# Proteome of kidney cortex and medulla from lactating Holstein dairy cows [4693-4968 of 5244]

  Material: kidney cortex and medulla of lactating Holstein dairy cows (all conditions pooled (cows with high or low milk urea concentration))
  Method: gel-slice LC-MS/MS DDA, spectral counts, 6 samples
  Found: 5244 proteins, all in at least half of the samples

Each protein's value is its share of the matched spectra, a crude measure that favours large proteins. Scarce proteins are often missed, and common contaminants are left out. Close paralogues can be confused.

Diacylglycerol O-acyltransferase 1 (DGAT1) [Q8MK44]: 9.3 ppm, seen in 3 of 6; Histone PARylation factor 1 (HPF1) [A2VDY4]: 9.3 ppm, seen in 3 of 6; Glucosamine 6-phosphate N-acetyltransferase (GNPNAT1) [Q08DV2]: 9.3 ppm, seen in 3 of 6; Organic solute transporter subunit alpha (SLC51A) [Q3T124]: 9.3 ppm, seen in 4 of 6; Secretory phospholipase A2 receptor (PLA2R1) [P49259]: 9.3 ppm, seen in 4 of 6; Homer protein homolog 2 (HOMER2) [A0A3Q1LHC4]: 9.3 ppm, seen in 4 of 6; WD repeat domain phosphoinositide-interacting protein 4 (WDR45) [Q0IIH0]: 9.3 ppm, seen in 4 of 6; Polypeptide N-acetylgalactosaminyltransferase (GALNT12) [A0A3Q1N2Q7]: 9.3 ppm, seen in 4 of 6; Transmembrane protein 263 (TMEM263) [Q3SYV1]: 9.3 ppm, seen in 4 of 6; Ribonuclease H2 subunit B (RNASEH2B) [Q3ZBI3]: 9.3 ppm, seen in 4 of 6; F-box/LRR-repeat protein 8 (FBXL8) [Q08DG4]: 9.2 ppm, seen in 4 of 6; Dpy-19 like C-mannosyltransferase 1 (DPY19L1) [F1N3H6]: 9.2 ppm, seen in 4 of 6; Coagulation factor VII (F7) [P22457]: 9.2 ppm, seen in 4 of 6; non-specific serine/threonine protein kinase (MAP4K4) [A0AAA9SAK9]: 9.2 ppm, seen in 4 of 6; Major histocompatibility complex, class II, DM beta (BOLA-DMB) [A0AAA9T635]: 9.2 ppm, seen in 4 of 6; Coronin (CORO2B) [A0A3Q1MRD3]: 9.2 ppm, seen in 4 of 6; Protein phosphatase 1 regulatory subunit (PPP1R3D) [A0AAA9T330]: 9.2 ppm, seen in 4 of 6; Polypeptide N-acetylgalactosaminyltransferase (GALNT11) [E1BDW8]: 9.2 ppm, seen in 4 of 6; Asporin (ASPN) [Q3ZBN5]: 9.2 ppm, seen in 4 of 6; Serine/threonine-protein kinase 26 (STK26) [A0AAA9SWA1]: 9.2 ppm, seen in 4 of 6; Translational activator of cytochrome c oxidase 1 (TACO1) [E1BJK7]: 9.1 ppm, seen in 3 of 6; ATP binding cassette subfamily A member 6 (ABCA6) [F1MYG7]: 9.1 ppm, seen in 3 of 6; E3 ubiquitin-protein ligase RNF (RNF5) [A0A3Q1ME24]: 9.1 ppm, seen in 3 of 6.
Spliceosome associated factor 1, recruiter of U4/U6.U5 tri-snRNP (SART1) [F1MZ21]: 9 ppm, seen in 3 of 6; E3 ubiquitin-protein ligase (UBR3) [F1MQK6]: 8.9 ppm, seen in 3 of 6; Ras-related protein Rab-30 (RAB30) [Q17QB7]: 8.5 ppm, seen in 3 of 6; E3 ubiquitin-protein ligase TRIM32 (TRIM32) [F6RLZ6]: 8.2 ppm, seen in 3 of 6; Beta-1,4-glucuronyltransferase 1 (B4GAT1) [Q5EA01]: 8.1 ppm, seen in 4 of 6; ATPase family gene 2 protein homolog A (SPATA5) [A0A3Q1MDE2]: 8.1 ppm, seen in 3 of 6; Nuclear pore complex protein Nup153 (NUP153) [A0A3Q1MAS6]: 8.1 ppm, seen in 4 of 6; Regakine-1 (P82943): 8.1 ppm, seen in 4 of 6; Protein S100-A1 (S100A1) [P02639]: 8.1 ppm, seen in 4 of 6; BCR activator of RhoGEF and GTPase (BCR) [A0A3Q1M4M7]: 8.1 ppm, seen in 4 of 6; C-type lectin domain family 18 member C (MRCL) [A6QQ44]: 8.1 ppm, seen in 4 of 6; Tetratricopeptide repeat protein 21B (TTC21B) [A7MB60]: 8.1 ppm, seen in 4 of 6; Cytokine receptor-like factor 3 (CRLF3) [E1BCF2]: 8.1 ppm, seen in 4 of 6; Exosome component 7 (EXOSC7) [A0AAA9TU56]: 8.1 ppm, seen in 4 of 6; Nitric oxide-associated protein 1 (NOA1) [Q32LB9]: 8.1 ppm, seen in 4 of 6; Copper homeostasis protein cutC homolog (CUTC) [H7BWV5]: 8.1 ppm, seen in 4 of 6; AMP deaminase (AMPD3) [E1BA23]: 8.1 ppm, seen in 4 of 6; Myotubularin related protein 14 (MTMR14) [A0AAA9T6E4]: 8.1 ppm, seen in 4 of 6; RBR-type E3 ubiquitin transferase (ARIH2) [E1B8R6]: 8.1 ppm, seen in 4 of 6; Large ribosomal subunit protein bL33m (MRPL33) [Q3SZ47]: 8.1 ppm, seen in 4 of 6; 5-cytosine rRNA methyltransferase NSUN4 (NSUN4) [Q0V8R7]: 8 ppm, seen in 3 of 6; Protein DEK (DEK) [A0AAA9TCH1]: 8 ppm, seen in 4 of 6; Dedicator of cytokinesis 9 (DOCK9) [A0AAA9RS28]: 8 ppm, seen in 4 of 6.
Solute carrier family 38 member 10 (SLC38A10) [A0A3Q1LQW5]: 8 ppm, seen in 4 of 6; Methionine-R-sulfoxide reductase B1 (MSRB1) [Q3MHL9]: 8 ppm, seen in 4 of 6; Ras-related and estrogen-regulated growth inhibitor (RERG) [Q0VCJ7]: 8 ppm, seen in 4 of 6; Phosphodiesterase (PDE3A) [A0A3Q1M1E8]: 8 ppm, seen in 4 of 6; Phosphatidylinositol 4,5-bisphosphate 3-kinase catalytic subunit alpha isoform (PIK3CA) [P32871]: 8 ppm, seen in 4 of 6; Deformed epidermal autoregulatory factor 1 homolog (DEAF1) [A0A3Q1LRM9]: 8 ppm, seen in 4 of 6; Cleavage and polyadenylation specificity factor subunit 2 (CPSF2) [Q10568]: 8 ppm, seen in 4 of 6; Uncharacterized protein (LOC618289) [A0AAA9SBC9]: 8 ppm, seen in 4 of 6; cyclin-dependent kinase (CDK11B) [F1N5K1]: 8 ppm, seen in 4 of 6; TMEM51 protein (TMEM51) [A5PKD5]: 8 ppm, seen in 4 of 6; Nischarin (NISCH) [F1N322]: 7.9 ppm, seen in 4 of 6; Slit guidance ligand 3 (SLIT3) [A0AAA9S249]: 7.9 ppm, seen in 4 of 6; Laminin subunit alpha-3 (LAMA3) [A0AAA9RWY8]: 7.9 ppm, seen in 4 of 6; Carbonic anhydrase (CA5B) [F1N5D1]: 7.9 ppm, seen in 4 of 6; Transcription factor 25 (TCF25) [F1MYH7]: 7.8 ppm, seen in 3 of 6; Heat shock 70 kDa protein 1-like (HSPA1L) [P0CB32]: 7.8 ppm, seen in 3 of 6; NF2, moesin-ezrin-radixin like (MERLIN) tumor suppressor (NF2) [A0AAA9T5E6]: 7.8 ppm, seen in 3 of 6; Nuclear RNA export factor 1 (NXF1) [Q1RMS5]: 7.8 ppm, seen in 4 of 6; Phosphatidylinositol 3,4,5-trisphosphate 3-phosphatase and dual-specificity protein phosphatase PTEN (PTEN) [F1MDX9]: 7.7 ppm, seen in 4 of 6; Activating signal cointegrator 1 complex subunit 1 (ASCC1) [A0AAA9S3D4]: 7.7 ppm, seen in 4 of 6; Inositol 1,4,5-triphosphate receptor associated 1 (IRAG1) [Q9N1F0]: 7.7 ppm, seen in 4 of 6; Splicing factor 3B subunit 4 (SF3B4) [F1MWR2]: 7.7 ppm, seen in 4 of 6; 45 kDa calcium-binding protein (SDF4) [Q3ZBZ1]: 7.7 ppm, seen in 4 of 6.
Serine/threonine-protein kinase 25 (STK25) [Q3SWY6]: 7.7 ppm, seen in 4 of 6; Peptide chain release factor 1, mitochondrial (MTRF1) [Q3MHI7]: 7.7 ppm, seen in 4 of 6; Phosphatidylinositol phosphatase PTPRQ (PTPRQ) [E1B755]: 7.7 ppm, seen in 3 of 6; Polyunsaturated fatty acid 5-lipoxygenase (ALOX5) [F1MQ78]: 7.7 ppm, seen in 3 of 6; phosphoinositide 5-phosphatase (OCRL) [A0AAA9U0Y4]: 7.6 ppm, seen in 3 of 6; Copper transport protein ATOX1 (ATOX1) [Q3T0E0]: 7.6 ppm, seen in 3 of 6; DGAT1/2-independent enzyme synthesizing storage lipids (TMEM68) [Q0VCR6]: 7.6 ppm, seen in 3 of 6; NF-kappa-B inhibitor-interacting Ras-like protein 2 (NKIRAS2) [A0AAA9TDZ2]: 7.6 ppm, seen in 4 of 6; 3'-5' RNA helicase YTHDC2 (YTHDC2) [F1MNU7]: 7.6 ppm, seen in 4 of 6; Niban apoptosis regulator 3 (NIBAN3) [F1MTH8]: 7.6 ppm, seen in 4 of 6; Sideroflexin-4 (SFXN4) [Q3T0M2]: 7.6 ppm, seen in 4 of 6; E3 ubiquitin-protein ligase TRIP12 (TRIP12) [E1B7Q7]: 7.6 ppm, seen in 4 of 6; Activating signal cointegrator 1 complex subunit 2 (ASCC2) [Q5E9R9]: 7.6 ppm, seen in 4 of 6; Calmodulin regulated spectrin associated protein family member 3 (CAMSAP3) [E1BPZ9]: 7.6 ppm, seen in 4 of 6; Calcium-transporting ATPase type 2C member 1 (ATP2C1) [P57709]: 7.6 ppm, seen in 4 of 6; Transcription and mRNA export factor ENY2 (ENY2) [Q3ZBJ0]: 7.6 ppm, seen in 4 of 6; Intraflagellar transport protein 27 homolog (IFT27) [Q0VCN3]: 7.5 ppm, seen in 3 of 6; Palmitoyltransferase (ZDHHC12) [E1B6X9]: 7.5 ppm, seen in 4 of 6; Nucleolar protein 4 (NOL4) [G3N0K6]: 7.5 ppm, seen in 4 of 6; Ubiquitin domain-containing protein 2 (UBTD2) [Q5EAE3]: 7.5 ppm, seen in 4 of 6; RUNX1 partner transcriptional co-repressor 1 (RUNX1T1) [A0AAA9T181]: 7.5 ppm, seen in 4 of 6; Transcription initiation factor IIA subunit 2 (GTF2A2) [Q32L01]: 7.5 ppm, seen in 4 of 6; Evolutionarily conserved signaling intermediate in Toll pathway, mitochondrial (ECSIT) [Q3SX05]: 7.5 ppm, seen in 4 of 6.
Mitochondrial inner membrane protease ATP23 (ATP23) [F1MY08]: 7.5 ppm, seen in 4 of 6; DNA-directed RNA polymerases I and III subunit RPAC2 (POLR1D) [Q1RMG8]: 7.5 ppm, seen in 4 of 6; Sphingomyelin phosphodiesterase (SMPD1) [Q0VD19]: 7.5 ppm, seen in 4 of 6; Collagen type V alpha 1 chain (COL5A1) [G3MZI7]: 7.5 ppm, seen in 4 of 6; Apoptotic protease-activating factor 1 (APAF1) [A0A3Q1LZZ2]: 7.5 ppm, seen in 4 of 6; RWD domain containing 4 (RWDD4) [Q08DZ6]: 7.5 ppm, seen in 4 of 6; EVI5L protein (EVI5L) [A5PK17]: 7.5 ppm, seen in 4 of 6; Coiled-coil domain containing 8 (CCDC8) [A4FV30]: 7.4 ppm, seen in 3 of 6; Short palate, lung and nasal epithelium carcinoma-associated protein 2A (SPLUNC2A) [P79124]: 7.4 ppm, seen in 3 of 6; Cadherin 11 (CDH11) [A2VDQ6]: 7.4 ppm, seen in 4 of 6; Centrosomal protein of 164 kDa (CEP164) [F1MNI1]: 7.4 ppm, seen in 4 of 6; Serine/threonine-protein kinase PAK 1 (PAK1) [Q08E52]: 7.4 ppm, seen in 4 of 6; Cytosolic arginine sensor for mTORC1 subunit 2 (CASTOR2) [A0A3Q1NN05]: 7.4 ppm, seen in 4 of 6; ADAM like decysin 1 (ADAMDEC1) [A0AAA9SJC3]: 7.4 ppm, seen in 4 of 6; Nuclear factor 1 (NFIA) [F6QM28]: 7.4 ppm, seen in 4 of 6; Coiled-coil domain-containing protein 43 (CCDC43) [A0AAF6DMA0]: 7.4 ppm, seen in 4 of 6; LIM and senescent cell antigen-like-containing domain protein 2 (LIMS2) [Q2KJ33]: 7.4 ppm, seen in 4 of 6; Multidrug resistance-associated protein 1 (ABCC3) [F1N3Y6]: 7.4 ppm, seen in 4 of 6; AlkB homolog 6 (ALKBH6) [A0AAA9TSJ5]: 7.4 ppm, seen in 4 of 6; Fatty acid-binding protein, adipocyte (FABP4) [P48035]: 7.4 ppm, seen in 4 of 6; LOC100125415 protein (LOC100125415) [A6QPT3]: 7.4 ppm, seen in 4 of 6; Phosphatidylinositol-4,5-bisphosphate 4-phosphatase (PIP4P1) [F6RQE7]: 7.4 ppm, seen in 4 of 6; Phosphatidylinositol-3,5-bisphosphate 3-phosphatase MTMR2 (MTMR2) [A6QLT2]: 7.4 ppm, seen in 4 of 6.
Caveolin-2 (CAV2) [Q66WT7]: 7.4 ppm, seen in 4 of 6; Dynein axonemal heavy chain 6 (DNAH6) [A0A3Q1LW75]: 7.4 ppm, seen in 4 of 6; Protein RFT1 homolog (RFT1) [E1BNC6]: 7.4 ppm, seen in 3 of 6; Cytochrome P450 family 8 subfamily B member 1 (A0AAA9S6M8): 7.4 ppm, seen in 3 of 6; Cleavage stimulation factor subunit 3 (CSTF3) [A5PJR5]: 7.4 ppm, seen in 3 of 6; Double-strand break repair protein (MRE11) [A0AAA9TNG2]: 7.4 ppm, seen in 3 of 6; Ephrin type-B receptor 4 (EPHB4) [E1BIE4]: 7.4 ppm, seen in 3 of 6; Small ribosomal subunit protein bS18m (MRPS18C) [P82917]: 7.4 ppm, seen in 3 of 6; Protein YIPF3 (YIPF3) [Q0VC12]: 7.4 ppm, seen in 3 of 6; Receptor expression-enhancing protein (REEP3) [A6QQT6]: 7.4 ppm, seen in 3 of 6; Influenza virus NS1A binding protein (IVNS1ABP) [G3MYD5]: 7.4 ppm, seen in 3 of 6; Glucocorticoid receptor (NR3C1) [A0A3Q1M7I4]: 7.4 ppm, seen in 3 of 6; C-type lectin domain family 11 member A (CLEC11A) [A5D7L1]: 7.3 ppm, seen in 3 of 6; Protein zer-1 homolog (ZER1) [A0AAA9S2N1]: 7.3 ppm, seen in 3 of 6; Syntaxin-binding protein 5 (STXBP5) [E1BNK4]: 7.3 ppm, seen in 3 of 6; Plexin D1 (PLXND1) [F1N4C5]: 7.3 ppm, seen in 3 of 6; SWI/SNF-related matrix-associated actin-dependent regulator of chromatin subfamily A member 4 (SMARCA4) [A7Z019]: 7.3 ppm, seen in 3 of 6; Interferon induced protein 35 (IFI35) [F6PSX0]: 7.3 ppm, seen in 3 of 6; Exosome complex component RRP43 (EXOSC8) [Q2KHU3]: 7.3 ppm, seen in 3 of 6; Nuclear transcription factor Y subunit gamma (NFYC) [Q5E9X1]: 7.3 ppm, seen in 4 of 6; Protease-associated domain-containing protein 1 (PRADC1) [A0AAA9TV69]: 7.3 ppm, seen in 4 of 6; FACT complex subunit (SUPT16H) [A0AAA9T403]: 7.3 ppm, seen in 4 of 6; Scaffold attachment factor B2 (SAFB2) [A0AAA9S1Z4]: 7.3 ppm, seen in 4 of 6.
Transmembrane protein 199 (TMEM199) [A0A3Q1MUK0]: 7.3 ppm, seen in 4 of 6; PI-PLC X domain-containing protein 3 (PLCXD3) [A6QNU9]: 7.3 ppm, seen in 4 of 6; Retinoblastoma-binding protein 5 (RBBP5) [A4FUE3]: 7.3 ppm, seen in 4 of 6; Cytochrome P450 family 4 subfamily X member 1 (LOC100847677) [E1BB80]: 7.3 ppm, seen in 4 of 6; Lariat debranching enzyme (DBR1) [A5PJS3]: 7.3 ppm, seen in 3 of 6; Erlin (ERLIN1) [G3N0U8]: 7.3 ppm, seen in 3 of 6; DNA mismatch repair protein (MSH6) [A0AAA9SZP1]: 7.3 ppm, seen in 3 of 6; Gastrokine-1 (GKN1) [Q6SJV6]: 7.3 ppm, seen in 3 of 6; Neural cell adhesion molecule 1 (NCAM1) [P31836]: 7.3 ppm, seen in 3 of 6; Protein associated with LIN7 2, MAGUK p55 family member (PALS2) [F1MU05]: 7.2 ppm, seen in 3 of 6; Nicotinamide/nicotinic acid mononucleotide adenylyltransferase 1 (NMNAT1) [Q0VD50]: 7.2 ppm, seen in 3 of 6; F-box/LRR-repeat protein 15 (FBXL15) [E1BNS0]: 7.2 ppm, seen in 3 of 6; BLOC-1-related complex subunit 5 (BORCS5) [Q08DP2]: 7.2 ppm, seen in 4 of 6; Protein-serine/threonine kinase (PDK4) [A6QR49]: 7.2 ppm, seen in 4 of 6; DExH-box helicase 34 (DHX34) [A0A3Q1M7R9]: 7.2 ppm, seen in 4 of 6; Granzyme B (LOC508646) [F1MTF4]: 7.2 ppm, seen in 4 of 6; SLIT-ROBO Rho GTPase-activating protein 2 (SRGAP2) [A0A3Q1LMM5]: 7.2 ppm, seen in 4 of 6; Beta-1,4-N-acetylgalactosaminyltransferase (B4GALNT3) [F1N0M7]: 7.2 ppm, seen in 4 of 6; Pre-mRNA-splicing factor ATP-dependent RNA helicase DHX16 (DHX16) [E1BF68]: 7.2 ppm, seen in 4 of 6; ADAM metallopeptidase domain 9 (ADAM9) [A0ABI0NXJ6]: 7.2 ppm, seen in 4 of 6; Junctional adhesion molecule C (JAM3) [A7YW22]: 7.2 ppm, seen in 4 of 6; Protein Abitram (ABITRAM) [Q29S16]: 7.2 ppm, seen in 4 of 6; Nucleolar complex protein 2 homolog (NOC2L) [Q3SYU1]: 7.2 ppm, seen in 4 of 6.
4-hydroxybenzoate polyprenyltransferase, mitochondrial (COQ2) [Q2KIQ4]: 7.2 ppm, seen in 4 of 6; BTrappin-5 protein (bTrappin-5) [O46627]: 7.2 ppm, seen in 4 of 6; Ig-like domain-containing protein (A0A3Q1LT19): 7.2 ppm, seen in 4 of 6; ADNP homeobox 2 (ADNP2) [A0AAA9RXT8]: 7.2 ppm, seen in 4 of 6; Monocyte differentiation antigen CD14 (Q1PBC8): 7.2 ppm, seen in 4 of 6; Ras-related protein Rap-2 (RAP2A) [E1BNQ3]: 7.2 ppm, seen in 4 of 6; Sodium/potassium-transporting ATPase subunit alpha (ATP1A4) [A0AAA9S1T1]: 7.2 ppm, seen in 4 of 6; Coatomer protein complex, subunit gamma 1 (COPG) [Q0V888]: 7.2 ppm, seen in 4 of 6; Serine/threonine-protein phosphatase 2A 55 kDa regulatory subunit B (PPP2R2C) [F1MY94]: 7.2 ppm, seen in 4 of 6; Galectin (LGALS8) [A0A3Q1M2G9]: 7.2 ppm, seen in 3 of 6; ATP-dependent RNA helicase DDX19A (DDX19A) [Q3ZBV2]: 7.2 ppm, seen in 3 of 6; CD99 molecule (CD99) [A0A3Q1NN33]: 7.2 ppm, seen in 3 of 6; N-terminal Xaa-Pro-Lys N-methyltransferase 1 (NTMT1) [Q2T9N3]: 7.1 ppm, seen in 4 of 6; Hydroxymethylglutaryl-CoA synthase (HMGCS1) [F6RJG0]: 7.1 ppm, seen in 4 of 6; Conserved oligomeric Golgi complex subunit 8 (COG8) [Q2TBH9]: 7.1 ppm, seen in 4 of 6; G protein-coupled receptor 137B (GPR137B) [F1MW09]: 7.1 ppm, seen in 4 of 6; Ankyrin repeat and KH domain containing 1 (ANKHD1) [A0AAA9SYM9]: 7.1 ppm, seen in 4 of 6; Protein-L-isoaspartate O-methyltransferase domain-containing protein 1 (PCMTD1) [A2VDP2]: 7.1 ppm, seen in 4 of 6; Immunoglobulin superfamily member 23 (PVR) [A0AAA9T1Y2]: 7.1 ppm, seen in 4 of 6; Protein C10 (Q32KM2): 7.1 ppm, seen in 4 of 6; Nuclear receptor corepressor 1 (NCOR1) [A0AAA9RZH3]: 7.1 ppm, seen in 4 of 6; Peroxiredoxin-6 (A0ABI0P1I9): 7.1 ppm, seen in 4 of 6; C2 calcium dependent domain containing 2 (C2CD2) [A0AAA9SD03]: 7.1 ppm, seen in 4 of 6.
Putative deoxyribonuclease TATDN3 (TATDN3) [A1A4M4]: 7.1 ppm, seen in 4 of 6; Phosphatidylinositol-glycan biosynthesis class X protein (PIGX) [A0AAA9TVV6]: 7.1 ppm, seen in 4 of 6; G/T mismatch-specific thymine DNA glycosylase (TDG) [F6PT78]: 7.1 ppm, seen in 4 of 6; PIH1 domain-containing protein 1 (PIH1D1) [Q0VCI6]: 7.1 ppm, seen in 4 of 6; RNA uridylyltransferase (TUT4) [A0A3Q1M2S8]: 7.1 ppm, seen in 4 of 6; Ribonuclease H2 subunit C (RNASEH2C) [Q2M2U4]: 7.1 ppm, seen in 4 of 6; Serine protease HGFAC (HGFAC) [E1BCW0]: 7.1 ppm, seen in 4 of 6; Phospholipid scramblase (PLSCR3) [Q1RMW0]: 7.1 ppm, seen in 4 of 6; Zinc finger protein 512 (ZNF512) [A4FV61]: 7.1 ppm, seen in 4 of 6; Suppressor of IKBKE 1 (SIKE1) [Q0VCF3]: 7.1 ppm, seen in 4 of 6; Rho-related GTP-binding protein Rho6 (RND1) [Q2HJ68]: 7.1 ppm, seen in 4 of 6; ATP binding cassette subfamily B member 1 (ABCB1) [A0A3Q1MAB2]: 7.1 ppm, seen in 4 of 6; Pleckstrin homology domain containing A5 (PLEKHA5) [A0A3Q1MKS3]: 7.1 ppm, seen in 4 of 6; Sphingomyelin phosphodiesterase 2 (SMPD2) [F1N588]: 7.1 ppm, seen in 4 of 6; TRAF3 interacting protein 3 (TRAF3IP3) [F6RMH4]: 7.1 ppm, seen in 4 of 6; TBC1 domain family member 22A (TBC1D22A) [A0A3Q1M7I1]: 7.1 ppm, seen in 4 of 6; Interferon gamma inducible protein 47 (IFI47) [Q3ZCI2]: 7.1 ppm, seen in 4 of 6; Dymeclin (DYM) [E1BE17]: 7.1 ppm, seen in 4 of 6; ADP-ribosylation factor-like protein 5A (ARL5A) [Q2KJ96]: 7 ppm, seen in 4 of 6; Endothelial cell adhesion molecule (ESAM) [Q2KJA9]: 7 ppm, seen in 4 of 6; Double-strand-break repair protein rad21 homolog (RAD21) [Q3SWX9]: 7 ppm, seen in 4 of 6; SH3 domain binding glutamate rich protein (SH3BGR) [A0AAA9TVI1]: 7 ppm, seen in 4 of 6; Succinate dehydrogenase assembly factor 4, mitochondrial (SDHAF4) [A0ABI0NRD0]: 7 ppm, seen in 4 of 6.
Coiled-coil-helix-coiled-coil-helix domain-containing protein 7 (CHCHD7) [Q17Q91]: 7 ppm, seen in 4 of 6; Lysosomal dipeptide transporter MFSD1 (MFSD1) [Q1JQC1]: 7 ppm, seen in 4 of 6; Coiled-coil domain containing 57 (CCDC57) [A0AAA9RUR1]: 7 ppm, seen in 4 of 6; Ankyrin repeat and LEM domain-containing protein 2 (ANKLE2) [E1BFD1]: 7 ppm, seen in 4 of 6; Golgi apparatus membrane protein TVP23 homolog B (TVP23B) [Q29S14]: 7 ppm, seen in 4 of 6; Myosin IXB (MYO9B) [E1BNV7]: 7 ppm, seen in 4 of 6; Tumor necrosis factor alpha-induced protein 8-like protein 1 (TNFAIP8L1) [A5PK29]: 7 ppm, seen in 4 of 6; FMR1 autosomal homolog 2 (FXR2) [A0A3Q1MDB8]: 7 ppm, seen in 4 of 6; Tetratricopeptide repeat domain 13 (TTC13) [E1B783]: 7 ppm, seen in 4 of 6; Guanine nucleotide-binding protein G(I)/G(S)/G(O) subunit gamma-7 (GNG7) [P30671]: 7 ppm, seen in 4 of 6; Protein Jade-1 (JADE1) [Q5E9T7]: 7 ppm, seen in 4 of 6; Integrin alpha-L (ITGAL) [P61625]: 6.9 ppm, seen in 3 of 6; NF-kappa-B essential modulator (IKBKG) [Q95KU9]: 6.9 ppm, seen in 3 of 6; Tetratricopeptide repeat domain 33 (TTC33) [A0ABI0P5Q1]: 6.9 ppm, seen in 3 of 6; Copper transport protein (SLC31A1) [A0AAA9RZ65]: 6.9 ppm, seen in 3 of 6; Ubiquilin 2 (UBQLN2) [G5E628]: 6.9 ppm, seen in 3 of 6; Golgi associated, gamma adaptin ear containing, ARF binding protein 3 (GGA3) [G5E690]: 6.9 ppm, seen in 3 of 6; RAC-alpha serine/threonine-protein kinase (AKT1) [Q01314]: 6.9 ppm, seen in 3 of 6; Magnesium-dependent phosphatase 1 (MDP1) [F1MXF2]: 6.9 ppm, seen in 3 of 6; Growth hormone-regulated TBC protein 1 (GRTP1) [A0AAA9SV97]: 6.9 ppm, seen in 3 of 6; Dynein axonemal heavy chain 11 (DNAH11) [F1N724]: 6.9 ppm, seen in 3 of 6; KCNJ15 protein (KCNJ15) [A5PJL2]: 6.9 ppm, seen in 3 of 6; N-acetylated alpha-linked acidic dipeptidase like 2 (NAALADL2) [A0AAA9TPQ2]: 6.9 ppm, seen in 3 of 6.
SNW domain-containing protein 1 (SNW1) [Q1JQE0]: 6.9 ppm, seen in 3 of 6; Intraflagellar transport protein 25 homolog (IFT25) [A0AAA9SSY3]: 6.9 ppm, seen in 3 of 6; TP53-binding protein 1 (TP53BP1) [E1BDS6]: 6.9 ppm, seen in 3 of 6; CLIP-associating protein 1 (CLASP1) [G3N2Y5]: 6.9 ppm, seen in 3 of 6; DnaJ homolog subfamily B member 12 (DNAJB12) [Q58DR2]: 6.9 ppm, seen in 3 of 6; Syntaxin 2 (STX2) [F1MNQ8]: 6.9 ppm, seen in 3 of 6; rRNA methyltransferase 2, mitochondrial (MRM2) [A0AAA9SIB5]: 6.9 ppm, seen in 3 of 6; Cytoplasmic dynein 2 light intermediate chain 1 (DYNC2LI1) [Q32KV4]: 6.9 ppm, seen in 3 of 6; Solute carrier family 25 member 30 (SLC25A30) [A0AAA9U0M1]: 6.9 ppm, seen in 3 of 6; Ig-like domain-containing protein (A6QM09): 6.9 ppm, seen in 3 of 6; N-myc-interactor (NMI) [Q3ZCL3]: 6.8 ppm, seen in 3 of 6; SCGB2A2 protein (SCGB2A2) [A6QPK0]: 6.8 ppm, seen in 3 of 6; Guanine nucleotide-binding protein G(I)/G(S)/G(O) subunit gamma-2 (GNG2) [P63212]: 6.8 ppm, seen in 3 of 6; RNA-binding protein 10 (RBM10) [A0A3Q1NN09]: 6.8 ppm, seen in 3 of 6; Amyloid beta A4 precursor protein-binding family B member 1-interacting protein (APBB1IP) [Q3MHM0]: 6.8 ppm, seen in 3 of 6; Craniofacial development protein 1 (CFDP1) [Q8HXY9]: 6.8 ppm, seen in 3 of 6; Torsin (TOR1B) [F1MBM5]: 6.7 ppm, seen in 3 of 6; tRNA wybutosine-synthesizing protein 3 homolog (TYW3) [Q5E9U4]: 6.7 ppm, seen in 3 of 6; Stearoyl-CoA desaturase 5 (SCD5) [Q2KIA4]: 6.7 ppm, seen in 3 of 6; Cytochrome c oxidase assembly protein COX20, mitochondrial (COX20) [A0AAA9SKV5]: 6.7 ppm, seen in 3 of 6; Sperm associated antigen 17 (SPAG17) [E1BA36]: 5.6 ppm, seen in 3 of 6; Phosphofurin acidic cluster sorting protein 2 (PACS2) [A0A3Q1M0V4]: 5.6 ppm, seen in 3 of 6; Carcinoembryonic antigen-related cell adhesion molecule 1 isoform 3L (CEACAM1) [Q6RWT6]: 5.6 ppm, seen in 3 of 6.
DENN domain containing 2D (DENND2D) [F1N1V1]: 5.6 ppm, seen in 3 of 6; DnaJ homolog subfamily C member 25 (DNAJC25) [E1BDJ7]: 5.6 ppm, seen in 3 of 6; EGF-containing fibulin-like extracellular matrix protein 1 (EFEMP1) [A0A3Q1MIU1]: 5.6 ppm, seen in 3 of 6; Transmembrane protein 19 (TMEM19) [A0AAA9SQ75]: 5.6 ppm, seen in 3 of 6; NK2B (NK2B) [A0AAF6DLJ9]: 5.6 ppm, seen in 3 of 6; [F-actin]-monooxygenase MICAL3 (MICAL3) [G3MWR8]: 5.6 ppm, seen in 3 of 6; Glutaminyl-peptide cyclotransferase-like protein (QPCTL) [Q0V8G3]: 5.6 ppm, seen in 3 of 6; Syndecan-1 (SDC1) [Q08DZ5]: 5.6 ppm, seen in 3 of 6; U6 snRNA-associated Sm-like protein LSm1 (LSM1) [Q5E9Z8]: 5.6 ppm, seen in 3 of 6; Phosducin-like protein (PDCL) [Q2HJA9]: 5.6 ppm, seen in 3 of 6; Histone acetyltransferase type B catalytic subunit (HAT1) [A0A3S5ZPM2]: 5.6 ppm, seen in 3 of 6; Peroxynitrite isomerase THAP4 (THAP4) [Q2TBI2]: 5.6 ppm, seen in 3 of 6; Ribosomal protein S6 kinase (RPS6KA5) [A0AAA9T7Z7]: 5.6 ppm, seen in 3 of 6; Tenascin-R (TNR) [E1BKN2]: 5.5 ppm, seen in 3 of 6; Taxilin gamma (TXLNG) [A0AAA9TAG9]: 5.5 ppm, seen in 3 of 6; Chloride channel protein (CLCN3) [A0AAA9S6C1]: 5.5 ppm, seen in 3 of 6; DDHD domain containing 2 (DDHD2) [A0AAA9SFI1]: 5.5 ppm, seen in 3 of 6; Caspase-9 (CASP9) [E1BNU2]: 5.4 ppm, seen in 3 of 6; Solute carrier family 25 member 44 (SLC25A44) [A0A3Q1MXP5]: 5.4 ppm, seen in 3 of 6; G protein subunit alpha z (GNAZ) [A0A3Q1MM27]: 5.4 ppm, seen in 3 of 6; Thrombospondin type-1 domain-containing protein 7A (THSD7A) [F1MLQ7]: 5.4 ppm, seen in 3 of 6; ATPase family gene 2 protein homolog B (AFG2B) [A7YSY2]: 5.4 ppm, seen in 3 of 6; Synemin (SYNM) [E1BIS6]: 5.4 ppm, seen in 3 of 6.